# Proteome of cultured mouse hippocampal neurons expressing inactive Cre [1-237 of 6651]

Hippocampal neurons were taken from newborn mice carrying floxed alleles of the tomosyn genes Stxbp5 and Stxbp5l. They were grown at high density on coated plastic without a glial feeder layer and transduced shortly after plating with a lentivirus expressing a catalytically inactive Cre (ΔCre) from the synapsin promoter. Whole-cell lysates were collected around two weeks in culture, so tomosyn expression is left intact.

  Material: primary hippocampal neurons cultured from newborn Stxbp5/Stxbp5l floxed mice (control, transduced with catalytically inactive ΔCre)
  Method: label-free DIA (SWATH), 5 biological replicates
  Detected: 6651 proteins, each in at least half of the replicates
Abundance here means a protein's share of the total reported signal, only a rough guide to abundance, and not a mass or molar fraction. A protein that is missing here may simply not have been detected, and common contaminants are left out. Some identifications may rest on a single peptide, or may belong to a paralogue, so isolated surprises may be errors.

| gene name | accession | description | amount (%) |
| --- | --- | --- | --- |
| Tuba3a/Tuba1a/Tuba1c/… | P05214 | Tubulin alpha-3 chain | 0.7 |
| Gfap | P03995 | Glial fibrillary acidic protein | 0.59 |
| Ckb | Q04447 | Creatine kinase B-type | 0.5 |
| H4c1 | P62806 | Histone H4 | 0.46 |
| Tuba1b/Tuba3a/Tuba4a/… | P05213 | Tubulin alpha-1B chain | 0.44 |
| Tubb4b/Tubb5/Tubb2a/… | P68372 | Tubulin beta-4B chain | 0.4 |
| Vim | P20152 | Vimentin | 0.39 |
| Prdx6 | O08709 | Peroxiredoxin-6 | 0.39 |
| Tubb6/Tubb3 | Q922F4 | Tubulin beta-6 chain | 0.37 |
| H2bc7/H2bc14/H2bc1/… | P10853 | Histone H2B type 1-F/J/L | 0.36 |
| H2ac4/H2ac6/H2ac7/… | C0HKE1 | Histone H2A type 1-B | 0.35 |
| Dpysl2 | O08553 | Dihydropyrimidinase-related protein 2 | 0.34 |
| Dpysl3 | Q62188 | Dihydropyrimidinase-related protein 3 | 0.33 |
| Hsp90ab1 | P11499 | Heat shock protein HSP 90-beta | 0.32 |
| Gapdh | P16858 | Glyceraldehyde-3-phosphate dehydrogenase | 0.32 |
| Aldoa | P05064 | Fructose-bisphosphate aldolase A | 0.3 |
| Pkm | P52480 | Pyruvate kinase PKM | 0.3 |
| Gstm1 | P10649 | Glutathione S-transferase Mu 1 | 0.3 |
| Prdx1 | P35700 | Peroxiredoxin-1 | 0.29 |
| Hsp90aa1/Hsp90ab1 | P07901 | Heat shock protein HSP 90-alpha | 0.29 |
| Nsf | P46460 | Vesicle-fusing ATPase | 0.27 |
| Atp5f1b | P56480 | ATP synthase F(1) complex catalytic subunit beta, mitochondrial | 0.27 |
| Nefl/Nefm/Nefh/… | P08551 | Neurofilament light polypeptide | 0.27 |
| Slc25a3 | Q8VEM8 | Solute carrier family 25 member 3 | 0.27 |
| Idh1/Idh2 | O88844 | Isocitrate dehydrogenase [NADP] cytoplasmic | 0.26 |
| Eef1a1/Eef1a2 | P10126 | Elongation factor 1-alpha 1 | 0.25 |
| Hspa8 | P63017 | Heat shock cognate 71 kDa protein | 0.25 |
| Camk2a | P11798 | Calcium/calmodulin-dependent protein kinase type II subunit alpha | 0.25 |
| Atp5f1a | Q03265 | ATP synthase F(1) complex subunit alpha, mitochondrial | 0.24 |
| Actb/Actg1 | P60710 | Actin, cytoplasmic 1 | 0.24 |
| Crmp1/Dpysl3 | P97427 | Dihydropyrimidinase-related protein 1 | 0.23 |
| Tubb2b | Q9CWF2 | Tubulin beta-2B chain | 0.23 |
| Sfn/Ywhag/Ywhae/… | O70456 | 14-3-3 protein sigma | 0.23 |
| Rab35 | Q6PHN9 | Ras-related protein Rab-35 | 0.22 |
| Gnb4/Gnb1/Gnb2/… | P29387 | Guanine nucleotide-binding protein subunit beta-4 | 0.22 |
| Tubb5 | P99024 | Tubulin beta-5 chain | 0.21 |
| Rac3/Rac1/Rac2 | P60764 | Ras-related C3 botulinum toxin substrate 3 | 0.2 |
| Slc25a4/Slc25a5/Slc25a31 | P48962 | ADP/ATP translocase 1 | 0.2 |
| Ldha | P06151 | L-lactate dehydrogenase A chain | 0.2 |
| Cltc | Q68FD5 | Clathrin heavy chain 1 | 0.2 |
| Mdh1 | P14152 | Malate dehydrogenase, cytoplasmic | 0.19 |
| Eno1 | P17182 | Alpha-enolase | 0.19 |
| Pfn2 | Q9JJV2 | Profilin-2 | 0.19 |
| Ywhae | P62259 | 14-3-3 protein epsilon | 0.19 |
| Atp1b1 | P14094 | Sodium/potassium-transporting ATPase subunit beta-1 | 0.18 |
| Ywhag | P61982 | 14-3-3 protein gamma | 0.18 |
| Wdr1 | O88342 | WD repeat-containing protein 1 | 0.18 |
| Ywhaz | P63101 | 14-3-3 protein zeta/delta | 0.18 |
| Map1a | Q9QYR6 | Microtubule-associated protein 1A | 0.18 |
| Atp1a1 | Q8VDN2 | Sodium/potassium-transporting ATPase subunit alpha-1 | 0.18 |
| Vcp | Q01853 | Transitional endoplasmic reticulum ATPase | 0.18 |
| Ppp3ca | P63328 | Protein phosphatase 3 catalytic subunit alpha | 0.18 |
| Uchl1 | Q9R0P9 | Ubiquitin carboxyl-terminal hydrolase isozyme L1 | 0.17 |
| Eif4a2/Eif4a1 | P10630 | Eukaryotic initiation factor 4A-II | 0.17 |
| H1-2/H1-4/H1-3/… | P15864 | Histone H1.2 | 0.17 |
| Prdx2 | Q61171 | Peroxiredoxin-2 | 0.17 |
| Vdac1 | Q60932 | Non-selective voltage-gated ion channel VDAC1 | 0.17 |
| Hnrnpa2b1 | O88569 | Heterogeneous nuclear ribonucleoproteins A2/B1 | 0.17 |
| Fabp7 | P51880 | Fatty acid-binding protein, brain | 0.17 |
| Mdh2 | P08249 | Malate dehydrogenase, mitochondrial | 0.17 |
| Atp6v1a | P50516 | V-type proton ATPase catalytic subunit A | 0.17 |
| Tpm3/Tpm1/Tpm2 | P21107 | Tropomyosin alpha-3 chain | 0.16 |
| Calm1/Calm2/Calm3 | P0DP26 | Calmodulin-1 | 0.16 |
| Ppp3cb/Ppp3ca | P48453 | Serine/threonine-protein phosphatase 2B catalytic subunit beta isoform | 0.16 |
| Hspa1l/Hspa2/Hspa1b/… | P16627 | Heat shock 70 kDa protein 1-like | 0.16 |
| Rab7a | P51150 | Ras-related protein Rab-7a | 0.16 |
| Anxa5 | P48036 | Annexin A5 | 0.16 |
| Ppia | P17742 | Peptidyl-prolyl cis-trans isomerase A | 0.15 |
| Rtn1 | Q8K0T0 | Reticulon-1 | 0.15 |
| Atp1a3 | Q6PIC6 | Sodium/potassium-transporting ATPase subunit alpha-3 | 0.15 |
| Rpl27a | P14115 | Large ribosomal subunit protein uL15 | 0.15 |
| Syngr3 | Q8R191 | Synaptogyrin-3 | 0.15 |
| Pgk1 | P09411 | Phosphoglycerate kinase 1 | 0.15 |
| Arpc4 | P59999 | Actin-related protein 2/3 complex subunit 4 | 0.15 |
| Vdac3 | Q60931 | Non-selective voltage-gated ion channel VDAC3 | 0.15 |
| Aldoc | P05063 | Fructose-bisphosphate aldolase C | 0.15 |
| Thy1 | P01831 | Thy-1 membrane glycoprotein | 0.15 |
| Gnao1 | P18872 | Guanine nucleotide-binding protein G(o) subunit alpha | 0.15 |
| Ldhb | P16125 | L-lactate dehydrogenase B chain | 0.15 |
| Mapt | P10637 | Microtubule-associated protein tau | 0.15 |
| Got2 | P05202 | Aspartate aminotransferase, mitochondrial | 0.14 |
| Capza1/Capza2 | P47753 | F-actin-capping protein subunit alpha-1 | 0.14 |
| Cfl1 | P18760 | Cofilin-1 | 0.14 |
| Actn4/Actn1 | P57780 | Alpha-actinin-4 | 0.14 |
| Ywhah | P68510 | 14-3-3 protein eta | 0.14 |
| Pdia3 | P27773 | Protein disulfide-isomerase A3 | 0.14 |
| Gdi1 | P50396 | Rab GDP dissociation inhibitor alpha | 0.14 |
| Ncam1 | P13595 | Neural cell adhesion molecule 1 | 0.14 |
| Glud1 | P26443 | Glutamate dehydrogenase 1, mitochondrial | 0.14 |
| Fabp5 | Q05816 | Fatty acid-binding protein 5 | 0.14 |
| Rac1 | P63001 | Ras-related C3 botulinum toxin substrate 1 | 0.14 |
| Tubb2a/Tubb2b | Q7TMM9 | Tubulin beta-2A chain | 0.14 |
| Dpysl5 | Q9EQF6 | Dihydropyrimidinase-related protein 5 | 0.13 |
| Prdx4/Prdx1 | O08807 | Peroxiredoxin-4 | 0.13 |
| Ywhaq | P68254 | 14-3-3 protein theta | 0.13 |
| Atp5po | Q9DB20 | ATP synthase peripheral stalk subunit OSCP, mitochondrial | 0.13 |
| Stxbp1 | O08599 | Syntaxin-binding protein 1 | 0.13 |
| Syp | Q62277 | Synaptophysin | 0.13 |
| Pebp1 | P70296 | Phosphatidylethanolamine-binding protein 1 | 0.13 |
| Npepps | Q11011 | Puromycin-sensitive aminopeptidase | 0.13 |
| Hsp90b1 | P08113 | Endoplasmin | 0.13 |
| Ywhab | Q9CQV8 | 14-3-3 protein beta/alpha | 0.13 |
| Tkt | P40142 | Transketolase | 0.13 |
| Gpm6a | P35802 | Neuronal membrane glycoprotein M6-a | 0.13 |
| Aco2 | Q99KI0 | Aconitate hydratase, mitochondrial | 0.13 |
| Hnrnpd | Q60668 | Heterogeneous nuclear ribonucleoprotein D0 | 0.13 |
| Arf3/Arf1/Arf2 | P61205 | ADP-ribosylation factor 3 | 0.13 |
| Cct8 | P42932 | T-complex protein 1 subunit theta | 0.13 |
| Hpca/Ncald | P84075 | Neuron-specific calcium-binding protein hippocalcin | 0.13 |
| Hk1 | P17710 | Hexokinase-1 | 0.13 |
| Rab10 | P61027 | Ras-related protein Rab-10 | 0.13 |
| Eftud2/Eef2 | O08810 | 116 kDa U5 small nuclear ribonucleoprotein component | 0.12 |
| Prdx5 | P99029 | Peroxiredoxin-5, mitochondrial | 0.12 |
| Pygb | Q8CI94 | Glycogen phosphorylase, brain form | 0.12 |
| Fscn1 | Q61553 | Fascin | 0.12 |
| Ezr/Msn/Rdx | P26040 | Ezrin | 0.12 |
| Crym | O54983 | Ketimine reductase mu-crystallin | 0.12 |
| Acot7 | Q91V12 | Cytosolic acyl coenzyme A thioester hydrolase | 0.12 |
| Cntn1 | P12960 | Contactin-1 | 0.12 |
| Atp6v1b2 | P62814 | V-type proton ATPase subunit B, brain isoform | 0.12 |
| Cs | Q9CZU6 | Citrate synthase, mitochondrial | 0.12 |
| Ddah1 | Q9CWS0 | N(G),N(G)-dimethylarginine dimethylaminohydrolase 1 | 0.12 |
| Rab11b/Rab11a | P46638 | Ras-related protein Rab-11B | 0.12 |
| Hspa5 | P20029 | Endoplasmic reticulum chaperone BiP | 0.12 |
| Ap2s1 | P62743 | AP-2 complex subunit sigma | 0.12 |
| Dnm1/Dnm2 | P39053 | Dynamin-1 | 0.12 |
| Rab6a/Rab6b | P35279 | Ras-related protein Rab-6A | 0.12 |
| Psat1 | Q99K85 | Phosphoserine aminotransferase | 0.12 |
| Vdac2 | Q60930 | Non-selective voltage-gated ion channel VDAC2 | 0.12 |
| Sod1 | P08228 | Superoxide dismutase [Cu-Zn] | 0.12 |
| Rps9 | Q6ZWN5 | Small ribosomal subunit protein uS4 | 0.12 |
| Snca/Sncb | O55042 | Alpha-synuclein | 0.12 |
| Hspa9 | P38647 | Stress-70 protein, mitochondrial | 0.12 |
| Nme1 | P15532 | Nucleoside diphosphate kinase A | 0.12 |
| Ran | P62827 | GTP-binding nuclear protein Ran | 0.12 |
| Hnrnpa1 | P49312 | Heterogeneous nuclear ribonucleoprotein A1 | 0.12 |
| Map1b/Map1a | P14873 | Microtubule-associated protein 1B | 0.12 |
| Rpl18 | P35980 | Large ribosomal subunit protein eL18 | 0.12 |
| Atp6v0a1 | Q9Z1G4 | V-type proton ATPase 116 kDa subunit a 1 | 0.12 |
| Syt1 | P46096 | Synaptotagmin-1 | 0.12 |
| Ctsd | P18242 | Cathepsin D | 0.12 |
| Got1 | P05201 | Aspartate aminotransferase, cytoplasmic | 0.12 |
| Pafah1b2 | Q61206 | Platelet-activating factor acetylhydrolase IB subunit alpha2 | 0.11 |
| Rap1a/Rap1b | P62835 | Ras-related protein Rap-1A | 0.11 |
| Rps3 | P62908 | Small ribosomal subunit protein uS3 | 0.11 |
| Ppp2r1a | Q76MZ3 | Serine/threonine-protein phosphatase 2A 65 kDa regulatory subunit A alpha isoform | 0.11 |
| Phgdh | Q61753 | D-3-phosphoglycerate dehydrogenase | 0.11 |
| Amph | Q7TQF7 | Amphiphysin | 0.11 |
| Syngr1 | O55100 | Synaptogyrin-1 | 0.11 |
| Rps2 | P25444 | Small ribosomal subunit protein uS5 | 0.11 |
| Eef1g | Q9D8N0 | Elongation factor 1-gamma | 0.11 |
| Ube2n | P61089 | Ubiquitin-conjugating enzyme E2 N | 0.11 |
| Pfn1 | P62962 | Profilin-1 | 0.11 |
| Rpl7 | P14148 | Large ribosomal subunit protein uL30 | 0.11 |
| Atp4a/Atp1a3/Atp1a2/… | Q64436 | Potassium-transporting ATPase alpha chain 1 | 0.11 |
| Calb1/Calb2 | P12658 | Calbindin | 0.11 |
| Calr | P14211 | Calreticulin | 0.11 |
| Hspd1 | P63038 | 60 kDa heat shock protein, mitochondrial | 0.11 |
| Vps35 | Q9EQH3 | Vacuolar protein sorting-associated protein 35 | 0.11 |
| Camk2b | P28652 | Calcium/calmodulin-dependent protein kinase type II subunit beta | 0.11 |
| Rab5c/Rab5b/Rab5a | P35278 | Ras-related protein Rab-5C | 0.11 |
| Ap2a1/Ap2a2 | P17426 | AP-2 complex subunit alpha-1 | 0.11 |
| Syn1 | O88935 | Synapsin-1 | 0.11 |
| Ap2m1 | P84091 | AP-2 complex subunit mu | 0.11 |
| Sh3d21 | Q7TSG5 | SH3 domain-containing protein 21 | 0.11 |
| Pcbp2 | Q61990 | Poly(rC)-binding protein 2 | 0.1 |
| Rpsa | P14206 | Small ribosomal subunit protein uS2 | 0.1 |
| Arpc1a | Q9R0Q6 | Actin-related protein 2/3 complex subunit 1A | 0.1 |
| Pdia6 | Q922R8 | Protein disulfide-isomerase A6 | 0.1 |
| Slc25a5 | P51881 | ADP/ATP translocase 2 | 0.1 |
| Rpl22 | P67984 | Large ribosomal subunit protein eL22 | 0.1 |
| Otub1 | Q7TQI3 | Ubiquitin thioesterase OTUB1 | 0.1 |
| Myl6/Myl6b | Q60605 | Myosin light polypeptide 6 | 0.1 |
| Lxn | P70202 | Latexin | 0.1 |
| Syn2 | Q64332 | Synapsin-2 | 0.1 |
| Cyb5r3 | Q9DCN2 | NADH-cytochrome b5 reductase 3 | 0.1 |
| Rpl26 | P61255 | Large ribosomal subunit protein uL24 | 0.1 |
| Hnrnpk | P61979 | Heterogeneous nuclear ribonucleoprotein K | 0.1 |
| Rps16 | P14131 | Small ribosomal subunit protein uS9 | 0.1 |
| Ubb/Ubc/Rps27a/… | P0CG49 | Polyubiquitin-B | 0.1 |
| Cct4 | P80315 | T-complex protein 1 subunit delta | 0.1 |
| Tubb4a | Q9D6F9 | Tubulin beta-4A chain | 0.097 |
| Snap91/Picalm | Q61548 | Clathrin coat assembly protein AP180 | 0.097 |
| Tubb3 | Q9ERD7 | Tubulin beta-3 chain | 0.097 |
| Rab1a/Rab1b | P62821 | Ras-related protein Rab-1A | 0.097 |
| Gdi2 | Q61598 | Rab GDP dissociation inhibitor beta | 0.097 |
| Psap | Q61207 | Prosaposin | 0.097 |
| Rpl6 | P47911 | Large ribosomal subunit protein eL6 | 0.097 |
| Tpi1 | P17751 | Triosephosphate isomerase | 0.097 |
| Ddx39a/Ddx39b | Q8VDW0 | ATP-dependent RNA helicase DDX39A | 0.097 |
| Sar1a/Sar1b | P36536 | Small COPII coat GTPase SAR1A | 0.096 |
| Gna11/Gnaq | P21278 | Guanine nucleotide-binding protein subunit alpha-11 | 0.096 |
| Lamp2 | P17047 | Lysosome-associated membrane glycoprotein 2 | 0.096 |
| Ppib | P24369 | Peptidyl-prolyl cis-trans isomerase B | 0.096 |
| Dclk1 | Q9JLM8 | Serine/threonine-protein kinase DCLK1 | 0.096 |
| Eef2 | P58252 | Elongation factor 2 | 0.095 |
| Itga6 | Q61739 | Integrin alpha-6 | 0.095 |
| Cnrip1 | Q5M8N0 | CB1 cannabinoid receptor-interacting protein 1 | 0.095 |
| Cotl1 | Q9CQI6 | Coactosin-like protein | 0.095 |
| Rps6 | P62754 | Small ribosomal subunit protein eS6 | 0.095 |
| Atp5f1c | Q91VR2 | ATP synthase F(1) complex subunit gamma, mitochondrial | 0.095 |
| Oxct1 | Q9D0K2 | Succinyl-CoA:3-ketoacid coenzyme A transferase 1, mitochondrial | 0.095 |
| Hspa4 | Q61316 | Heat shock 70 kDa protein 4 | 0.095 |
| Gpi | P06745 | Glucose-6-phosphate isomerase | 0.095 |
| Rpl13 | P47963 | Large ribosomal subunit protein eL13 | 0.095 |
| Rpl14 | Q9CR57 | Large ribosomal subunit protein eL14 | 0.094 |
| Septin3 | Q9Z1S5 | Neuronal-specific septin-3 | 0.094 |
| Stx1b | P61264 | Syntaxin-1B | 0.094 |
| Txn | P10639 | Thioredoxin | 0.094 |
| Rpl4 | Q9D8E6 | Large ribosomal subunit protein uL4 | 0.093 |
| Rpl8 | P62918 | Large ribosomal subunit protein uL2 | 0.093 |
| Nptn | P97300 | Neuroplastin | 0.093 |
| Ap2b1 | Q9DBG3 | AP-2 complex subunit beta | 0.092 |
| H3-5/H3c1/H3c2/… | P02301 | Histone H3.3C | 0.091 |
| Ddx17/Ddx5 | Q501J6 | Probable ATP-dependent RNA helicase DDX17 | 0.091 |
| Pgrmc1 | O55022 | Membrane-associated progesterone receptor component 1 | 0.091 |
| Rps14 | P62264 | Small ribosomal subunit protein uS11 | 0.09 |
| Arpc2 | Q9CVB6 | Actin-related protein 2/3 complex subunit 2 | 0.09 |
| Ppp2cb/Ppp2ca | P62715 | Serine/threonine-protein phosphatase 2A catalytic subunit beta isoform | 0.09 |
| Ica1 | P97411 | Islet cell autoantigen 1 | 0.09 |
| Slc1a6/Slc1a3 | O35544 | Excitatory amino acid transporter 4 | 0.09 |
| Glo1 | Q9CPU0 | Lactoylglutathione lyase | 0.089 |
| Canx | P35564 | Calnexin | 0.089 |
| Gstm6/Gstm1/Gstm2/… | O35660 | Glutathione S-transferase Mu 6 | 0.089 |
| Acss2 | Q9QXG4 | Acetyl-coenzyme A synthetase, cytoplasmic | 0.089 |
| Atp6v1e1 | P50518 | V-type proton ATPase subunit E 1 | 0.089 |
| Arhgdia | Q99PT1 | Rho GDP-dissociation inhibitor 1 | 0.088 |
| Mtco2 | P00405 | Cytochrome c oxidase subunit 2 | 0.088 |
| Dstn | Q9R0P5 | Destrin | 0.088 |
| Fus | P56959 | RNA-binding protein FUS | 0.087 |
| Acat1 | Q8QZT1 | Acetyl-CoA acetyltransferase, mitochondrial | 0.087 |
| Macroh2a2/Macroh2a1 | Q8CCK0 | Core histone macro-H2A.2 | 0.087 |
| Cct3 | P80318 | T-complex protein 1 subunit gamma | 0.087 |
| Actn3/Actn4/Actn1/… | O88990 | Alpha-actinin-3 | 0.087 |
| Rpl10a | P53026 | Large ribosomal subunit protein uL1 | 0.086 |
| Tcp1 | P11983 | T-complex protein 1 subunit alpha | 0.086 |
| Rpl15 | Q9CZM2 | Large ribosomal subunit protein eL15 | 0.085 |

Tubulins, actins, histones, glycolytic enzymes and the neuronal proteins CRMP2/DPYSL2, DPYSL3, neurofilaments and CaMKIIα sit near the top, as expected for maturing neurons. GFAP and vimentin also rank highly, which shows that these hippocampal cultures contain astrocytes alongside neurons.